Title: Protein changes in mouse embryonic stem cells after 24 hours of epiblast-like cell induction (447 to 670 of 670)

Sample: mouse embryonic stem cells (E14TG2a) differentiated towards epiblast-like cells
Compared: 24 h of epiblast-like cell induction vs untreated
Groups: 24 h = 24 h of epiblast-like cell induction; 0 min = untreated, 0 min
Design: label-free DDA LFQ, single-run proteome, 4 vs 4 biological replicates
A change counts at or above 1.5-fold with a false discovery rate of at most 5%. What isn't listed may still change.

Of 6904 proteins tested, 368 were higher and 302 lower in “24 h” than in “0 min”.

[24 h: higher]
Symbol	Protein id	Protein	Fold	Consistent replicates
Kif23	E9Q5G3	Kinesin-like protein KIF23	1.9×	4/4
Brsk2	Q69Z98	Serine/threonine-protein kinase BRSK2	1.9×	4/4
Trerf1	Q8BXJ2	Transcriptional-regulating factor 1	1.9×	4/4
Knl1	Q66JQ7	Outer kinetochore KNL1 complex subunit KNL1	1.9×	4/4
Cks1b	P61025	Cyclin-dependent kinases regulatory subunit 1	1.9×	4/4
Nav1	Q8CH77	Neuron navigator 1	1.9×	4/4
Zfyve1	Q810J8	Zinc finger FYVE domain-containing protein 1	1.9×	4/4
Hmgcs1	Q8JZK9	Hydroxymethylglutaryl-CoA synthase, cytoplasmic	1.9×	4/4
Pgap1	Q3UUQ7	GPI inositol-deacylase	1.9×	4/4
Nherf1	P70441	Na(+)/H(+) exchange regulatory cofactor NHE-RF1	1.9×	4/4
Tcf12	Q61286	Transcription factor 12	1.9×	4/4
Gab1	Q9QYY0	GRB2-associated-binding protein 1	1.9×	4/4
Nr0b1	Q61066	Nuclear receptor subfamily 0 group B member 1	1.9×	4/4
Plod1	Q9R0E2	Procollagen-lysine,2-oxoglutarate 5-dioxygenase 1	1.9×	4/4
Actn4	P57780	Alpha-actinin-4	1.9×	4/4
Firrm	Q3TQQ9	FIGNL1-interacting regulator of recombination and mitosis	1.8×	4/4
Rpl22l1	Q9D7S7	Ribosomal protein eL22-like 1	1.8×	4/4
Fam3c	Q91VU0	Protein FAM3C	1.8×	4/4
Ermp1	Q3UVK0	Endoplasmic reticulum metallopeptidase 1	1.8×	4/4
Cdk17	Q8K0D0	Cyclin-dependent kinase 17	1.8×	4/4
Plk1	Q07832	Serine/threonine-protein kinase PLK1	1.8×	4/4
Kif22	Q3V300	Kinesin-like protein KIF22	1.8×	4/4
Rex1bd	Q9CYZ6	Required for excision 1-B domain-containing protein	1.8×	4/4
Mllt11	P97783	Protein AF1q	1.8×	4/4
Usp28	Q5I043	Ubiquitin carboxyl-terminal hydrolase 28	1.8×	4/4
Mkrn1	Q9QXP6	E3 ubiquitin-protein ligase makorin-1	1.8×	4/4
Cdca2	Q14B71	Cell division cycle-associated protein 2	1.8×	4/4
Ppfibp2	O35711	Liprin-beta-2	1.8×	4/4
Hltf	Q6PCN7	Helicase-like transcription factor	1.8×	4/4
Ska3	Q8C263	SKA complex subunit 3	1.8×	4/4
Grb10	Q60760	Growth factor receptor-bound protein 10	1.8×	4/4
G3bp2	P97379	Ras GTPase-activating protein-binding protein 2	1.8×	4/4
Arhgap19	Q8BRH3	Rho GTPase-activating protein 19	1.8×	4/4
Cttnbp2nl	Q99LJ0	CTTNBP2 N-terminal-like protein	1.8×	4/4
Memo1	Q91VH6	Protein MEMO1	1.8×	4/4
L3mbtl2	P59178	Lethal(3)malignant brain tumor-like protein 2	1.8×	4/4
Crcp	O35427	DNA-directed RNA polymerase III subunit RPC9	1.8×	4/4
Rbms2	Q8VC70	RNA-binding motif, single-stranded-interacting protein 2	1.8×	4/4
Abcg2	Q7TMS5	Broad substrate specificity ATP-binding cassette transporter ABCG2	1.8×	4/4
Akr1b8	P45377	Aldose reductase-related protein 2	1.8×	4/4
Emc8	O70378	ER membrane protein complex subunit 8	1.8×	4/4
Cd68	P31996	Macrosialin	1.8×	3/3
Znf281	Q99LI5	Zinc finger protein 281	1.8×	4/4
Bcam	Q9R069	Basal cell adhesion molecule	1.8×	4/4
Wipi2	Q80W47	WD repeat domain phosphoinositide-interacting protein 2	1.8×	4/4
Tfe3	Q64092	Transcription factor E3	1.8×	4/4
Knstrn	Q9D9Z1	Small kinetochore-associated protein	1.8×	4/4
Lsm14b	Q8CGC4	Protein LSM14 homolog B	1.8×	4/4
Kif11	Q6P9P6	Kinesin-like protein KIF11	1.7×	4/4
Psmf1	Q8BHL8	Proteasome inhibitor PI31 subunit	1.7×	4/4
Bora	Q8BS90	Protein aurora borealis	1.7×	4/4
Castor1	Q9CWQ8	Cytosolic arginine sensor for mTORC1 subunit 1	1.7×	4/4
F11r	O88792	Junctional adhesion molecule A	1.7×	4/4
Ddhd2	Q80Y98	Triacylglycerol hydrolase DDHD2	1.7×	4/4
Atp1b3	P97370	Sodium/potassium-transporting ATPase subunit beta-3	1.7×	4/4
Mrfap1	Q9CQL7	MORF4 family-associated protein 1	1.7×	4/4
Hsf2bp	Q9D4G2	Heat shock factor 2-binding protein	1.7×	4/4
Crip2	Q9DCT8	Cysteine-rich protein 2	1.7×	4/4
Znf593	Q9DB42	Zinc finger protein 593	1.7×	4/4
Setx	A2AKX3	Probable helicase senataxin	1.7×	4/4
Dppa2	Q9CWH0	Developmental pluripotency-associated protein 2	1.7×	4/4
Selenoh	Q3UQA7	Selenoprotein H	1.7×	4/4
Ect2	Q07139	Protein ECT2	1.7×	4/4
Tpx2	A2APB8	Targeting protein for Xklp2	1.7×	4/4
Chd8	Q09XV5	Chromodomain-helicase-DNA-binding protein 8	1.7×	4/4
Dgke	Q9R1C6	Diacylglycerol kinase epsilon	1.7×	4/4
Ppp1r1a	Q9ERT9	Protein phosphatase 1 regulatory subunit 1A	1.7×	4/4
Mcm10	Q0VBD2	Protein MCM10 homolog	1.7×	4/4
Pafah2	Q8VDG7	Platelet-activating factor acetylhydrolase 2, cytoplasmic	1.7×	4/4
Metap2	O08663	Methionine aminopeptidase 2	1.7×	4/4
Gsto1	O09131	Glutathione S-transferase omega-1	1.7×	4/4
Tcf3	E9PVV1	Transcription factor E2-alpha	1.7×	4/4
Sass6	Q80UK7	Spindle assembly abnormal protein 6 homolog	1.7×	3/3
Acsl4	Q9QUJ7	Long-chain-fatty-acid--CoA ligase 4	1.7×	4/4
Dpy30	Q99LT0	Protein dpy-30 homolog	1.7×	4/4
Epc2	Q8C0I4	Enhancer of polycomb homolog 2	1.7×	4/4
Sfn	O70456	14-3-3 protein sigma	1.7×	4/4
Prmt3	Q922H1	Protein arginine N-methyltransferase 3	1.7×	4/4
Hmgxb4	Q80Y32	High mobility group protein 2-like 1	1.7×	4/4
G2e3	Q5RJY2	G2/M phase-specific E3 ubiquitin-protein ligase	1.7×	4/4
Bub1b	Q9Z1S0	Mitotic checkpoint serine/threonine-protein kinase BUB1 beta	1.7×	4/4
Bnip1	Q6QD59	Vesicle transport protein SEC20	1.7×	4/4
Shroom2	A2ALU4	Protein Shroom2	1.7×	4/4
Dppa5a	Q9CQS7	Developmental pluripotency-associated protein 5A	1.7×	4/4
Tango6	Q8C3S2	Transport and Golgi organization protein 6 homolog	1.6×	4/4
Cth	Q8VCN5	Cystathionine gamma-lyase	1.6×	4/4
Rb1cc1	Q9ESK9	RB1-inducible coiled-coil protein 1	1.6×	4/4
Csrp2	P97314	Cysteine and glycine-rich protein 2	1.6×	4/4
Asf1b	Q9DAP7	Histone chaperone ASF1B	1.6×	4/4
Spin1	Q61142	Spindlin-1	1.6×	4/4
Spdl1	Q923A2	Protein Spindly	1.6×	4/4
Hook1	Q8BIL5	Protein Hook homolog 1	1.6×	4/4
Swi5	Q8K3D3	DNA repair protein SWI5 homolog	1.6×	4/4
Sh3bp4	Q921I6	SH3 domain-binding protein 4	1.6×	4/4
Rcor2	Q8C796	REST corepressor 2	1.6×	4/4
Ttk	P35761	Dual specificity protein kinase TTK	1.6×	4/4
Zc3h8	Q9JJ48	Zinc finger CCCH domain-containing protein 8	1.6×	4/4
Racgap1	Q9WVM1	Rac GTPase-activating protein 1	1.6×	4/4
Tfdp1	Q08639	Transcription factor Dp-1	1.6×	4/4
Uchl1	Q9R0P9	Ubiquitin carboxyl-terminal hydrolase isozyme L1	1.6×	4/4
Dph3	Q8K0W9	Diphthamide biosynthesis protein 3	1.6×	4/4
Smarcad1	Q04692	SWI/SNF-related matrix-associated actin-dependent regulator of chromatin subfamily A containing DEAD/H box 1	1.6×	4/4
Incenp	Q9WU62	Inner centromere protein	1.6×	4/4
Grk6	O70293	G protein-coupled receptor kinase 6	1.6×	4/4
Znf428	Q8C1M2	Zinc finger protein 428	1.6×	4/4
Gsk3a	Q2NL51	Glycogen synthase kinase-3 alpha	1.6×	4/4
Sf3b4	Q8QZY9	Splicing factor 3B subunit 4	1.6×	4/4
Sinhcaf	Q8C8M1	SIN3-HDAC complex-associated factor	1.6×	4/4
Cox6c	Q9CPQ1	Cytochrome c oxidase subunit 6C	1.6×	4/4
Kif20b	Q80WE4	Kinesin-like protein KIF20B	1.6×	4/4
Ntpcr	Q9CQA9	Cancer-related nucleoside-triphosphatase homolog	1.6×	4/4
Anln	Q8K298	Anillin	1.6×	4/4
Hmmr	Q00547	Hyaluronan mediated motility receptor	1.6×	4/4
Twf2	Q9Z0P5	Twinfilin-2	1.6×	4/4
Stmn2	P55821	Stathmin-2	1.6×	4/4
Dlc1	Q9R0Z9	Rho GTPase-activating protein 7	1.6×	4/4
Tcea3	P23881	Transcription elongation factor A protein 3	1.6×	4/4
Aff4	Q9ESC8	AF4/FMR2 family member 4	1.6×	4/4
Aasdhppt	Q9CQF6	L-aminoadipate-semialdehyde dehydrogenase-phosphopantetheinyl transferase	1.6×	4/4
Atl2	Q6PA06	Atlastin-2	1.6×	4/4
Ipo13	Q8K0C1	Importin-13	1.6×	4/4
Etnk1	Q9D4V0	Ethanolamine kinase 1	1.5×	4/4
Mki67	E9PVX6	Proliferation marker protein Ki-67	1.5×	4/4
Skt	A2AQ25	Sickle tail protein	1.5×	4/4
Nop53	Q8BK35	Ribosome biogenesis protein NOP53	1.5×	4/4
Yap1	P46938	Transcriptional coactivator YAP1	1.5×	4/4
Pelo	Q80X73	Protein pelota homolog	1.5×	4/4
Apobec3	Q99J72	DNA dC->dU-editing enzyme APOBEC-3	1.5×	4/4
Klhl13	Q80TF4	Kelch-like protein 13	1.5×	4/4
Kdm4c	Q8VCD7	Lysine-specific demethylase 4C	1.5×	4/4
Stk4	Q9JI11	Serine/threonine-protein kinase 4	1.5×	4/4
Kif2c	Q922S8	Kinesin-like protein KIF2C	1.5×	4/4
Sik3	Q6P4S6	Serine/threonine-protein kinase SIK3	1.5×	4/4
Ccdc86	Q9JJ89	Coiled-coil domain-containing protein 86	1.5×	4/4
Cdk4	P30285	Cyclin-dependent kinase 4	1.5×	4/4
Ctbp2	P56546	C-terminal-binding protein 2	1.5×	4/4
Mprip	P97434	Myosin phosphatase Rho-interacting protein	1.5×	4/4
Arpc1a	Q9R0Q6	Actin-related protein 2/3 complex subunit 1A	1.5×	4/4
Zfp57	Q8C6P8	Zinc finger protein 57	1.5×	4/4
Elmo1	Q8BPU7	Engulfment and cell motility protein 1	1.5×	4/4
Hirip3	Q8BLH7	HIRA-interacting protein 3	1.5×	4/4

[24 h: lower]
Gene	Protein id	Protein	Fold	Consistent replicates
Fdxr	Q61578	NADPH:adrenodoxin oxidoreductase, mitochondrial	1.6×	4/4
Poglut3	G5E897	Protein O-glucosyltransferase 3	1.6×	3/3
Patz1	Q5NBZ1	POZ (BTB) and AT hook containing zinc finger 1	1.6×	4/4
Upp1	P52624	Uridine phosphorylase 1	1.6×	4/4
Zfp292	Q9Z2U2	Zinc finger protein 292	1.6×	4/4
Gkap1	Q9JMB0	G kinase-anchoring protein 1	1.6×	4/4
Keap1	Q9Z2X8	Kelch-like ECH-associated protein 1	1.6×	4/4
Hscb	Q8K3A0	Iron-sulfur cluster co-chaperone protein HscB	1.6×	4/4
Pgm1	Q9D0F9	Phosphoglucomutase-1	1.6×	4/4
Mcee	Q9D1I5	Methylmalonyl-CoA epimerase, mitochondrial	1.6×	4/4
Cotl1	Q9CQI6	Coactosin-like protein	1.6×	4/4
Tet2	Q4JK59	Methylcytosine dioxygenase TET2	1.6×	4/4
Amdhd2	Q8JZV7	N-acetylglucosamine-6-phosphate deacetylase	1.6×	4/4
Mapk9	Q9WTU6	Mitogen-activated protein kinase 9	1.6×	4/4
Slc25a4	P48962	ADP/ATP translocase 1	1.6×	4/4
Kdm3b	Q6ZPY7	Lysine-specific demethylase 3B	1.6×	4/4
Isoc2a	P85094	Isochorismatase domain-containing protein 2A	1.6×	4/4
Cmc1	Q9CPZ8	COX assembly mitochondrial protein homolog	1.6×	4/4
Dcun1d3	Q8K0V2	DCN1-like protein 3	1.6×	4/4
Hexb	P20060	Beta-hexosaminidase subunit beta	1.6×	4/4
Mlec	Q6ZQI3	Malectin	1.6×	4/4
Rfx2	P48379	DNA-binding protein RFX2	1.6×	4/4
Dhx32	Q8BZS9	Putative pre-mRNA-splicing factor ATP-dependent RNA helicase DHX32	1.6×	4/4
Creld1	Q91XD7	Protein disulfide isomerase Creld1	1.6×	4/4
Gm2a	Q60648	Ganglioside GM2 activator	1.6×	4/4
Rab18	P35293	Ras-related protein Rab-18	1.6×	4/4
Nhsl3	A2A7S8	NHS-like protein 3	1.6×	4/4
Ifrd2	Q9D8U0	Interferon-related developmental regulator 2	1.6×	4/4
Ndufaf5	A2APY7	Arginine-hydroxylase NDUFAF5, mitochondrial	1.6×	4/4
Pals2	Q9JLB0	Protein PALS2	1.6×	4/4
Akt2	Q60823	RAC-beta serine/threonine-protein kinase	1.6×	4/4
Snx6	Q6P8X1	Sorting nexin-6	1.6×	4/4
Nipsnap2	O55126	Protein NipSnap homolog 2	1.6×	4/4
Atp6v0d1	P51863	V-type proton ATPase subunit d 1	1.6×	4/4
Ist1	Q9CX00	IST1 homolog	1.6×	4/4
Wdfy1	E9Q4P1	WD repeat and FYVE domain-containing protein 1	1.6×	4/4
Pus3	Q9JI38	tRNA pseudouridine(38/39) synthase	1.6×	3/3
Fuom	Q8R2K1	Fucose mutarotase	1.6×	4/4
Stat2	Q9WVL2	Signal transducer and activator of transcription 2	1.6×	4/4
Grhpr	Q91Z53	Glyoxylate reductase/hydroxypyruvate reductase	1.6×	4/4
Ncoa6	Q9JL19	Nuclear receptor coactivator 6	1.6×	4/4
Wbp2	P97765	WW domain-binding protein 2	1.6×	4/4
Lactb2	Q99KR3	Endoribonuclease LACTB2	1.6×	4/4
Diaph2	O70566	Protein diaphanous homolog 2	1.6×	4/4
Phpt1	Q9DAK9	14 kDa phosphohistidine phosphatase	1.6×	4/4
Hdhd5	Q91WM2	Haloacid dehalogenase-like hydrolase domain-containing 5	1.6×	4/4
Ptgr1	Q91YR9	Prostaglandin reductase 1	1.6×	4/4
Cryzl1	Q921W4	Quinone oxidoreductase-like protein 1	1.5×	4/4
Aldh5a1	Q8BWF0	Succinate-semialdehyde dehydrogenase, mitochondrial	1.5×	4/4
Acyp1	P56376	Acylphosphatase-1	1.5×	4/4
Asph	Q8BSY0	Aspartyl/asparaginyl beta-hydroxylase	1.5×	4/4
Chd1l	Q9CXF7	Chromodomain-helicase-DNA-binding protein 1-like	1.5×	4/4
Fndc3a	Q8BX90	Fibronectin type-III domain-containing protein 3A	1.5×	4/4
Nup210	Q9QY81	Nuclear pore membrane glycoprotein 210	1.5×	4/4
Gusb	P12265	Beta-glucuronidase	1.5×	4/4
Cmas	Q99KK2	N-acylneuraminate cytidylyltransferase	1.5×	4/4
Sod2	P09671	Superoxide dismutase [Mn], mitochondrial	1.5×	4/4
Commd4	Q9CQ02	COMM domain-containing protein 4	1.5×	4/4
Nipsnap3b	Q9CQE1	Protein NipSnap homolog 3B	1.5×	4/4
Unc119	Q9Z2R6	Protein unc-119 homolog A	1.5×	4/4
Tbc1d13	Q8R3D1	TBC1 domain family member 13	1.5×	4/4
Tmppe	D3Z286	Transmembrane protein with metallophosphoesterase domain	1.5×	4/4
Hacd3	Q8K2C9	Very-long-chain (3R)-3-hydroxyacyl-CoA dehydratase 3	1.5×	4/4
Echs1	Q8BH95	Enoyl-CoA hydratase, mitochondrial	1.5×	4/4
Mtmr12	Q80TA6	Myotubularin-related protein 12	1.5×	4/4
Etfa	Q99LC5	Electron transfer flavoprotein subunit alpha, mitochondrial	1.5×	4/4
Mpv17	P19258	Mitochondrial inner membrane protein Mpv17	1.5×	4/4
Acadm	P45952	Medium-chain specific acyl-CoA dehydrogenase, mitochondrial	1.5×	4/4
Tdh	Q8K3F7	L-threonine 3-dehydrogenase, mitochondrial	1.5×	4/4
Myo6	Q64331	Unconventional myosin-VI	1.5×	4/4
Coasy	Q9DBL7	Bifunctional coenzyme A synthase	1.5×	4/4
Mtbp	Q8BJS8	Mdm2-binding protein	1.5×	4/4
Adprs	Q8CG72	ADP-ribosylhydrolase ARH3	1.5×	4/4
Tollip	Q9QZ06	Toll-interacting protein	1.5×	4/4
Smarcd2	Q99JR8	SWI/SNF-related matrix-associated actin-dependent regulator of chromatin subfamily D member 2	1.5×	4/4
Atp5f1c	Q91VR2	ATP synthase F(1) complex subunit gamma, mitochondrial	1.5×	4/4
Pkp4	Q68FH0	Plakophilin-4	1.5×	4/4
Erp44	Q9D1Q6	Endoplasmic reticulum resident protein 44	1.5×	4/4
Arih2	Q9Z1K6	E3 ubiquitin-protein ligase ARIH2	1.5×	4/4
Lrr1	D3YY91	Leucine-rich repeat protein 1	1.5×	4/4
Prcp	Q7TMR0	Lysosomal Pro-X carboxypeptidase	1.5×	4/4
Man2a1	P27046	Alpha-mannosidase 2	1.5×	4/4
Tsc22d1	P62500	TSC22 domain family protein 1	1.5×	4/4